## Danio rerio cc2d1a – Coiled-coil and C2 domain-containing protein 1B

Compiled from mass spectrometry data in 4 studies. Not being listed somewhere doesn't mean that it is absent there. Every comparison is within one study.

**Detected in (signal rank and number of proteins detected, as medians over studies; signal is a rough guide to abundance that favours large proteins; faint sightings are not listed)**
embryo [no. 2800 of 5700 (2 studies, 1700 to 3900)]
PAC2 cells [no. 3800 of 6400 (1 study)]
ventricle [no. 3400 of 5000 (1 study)]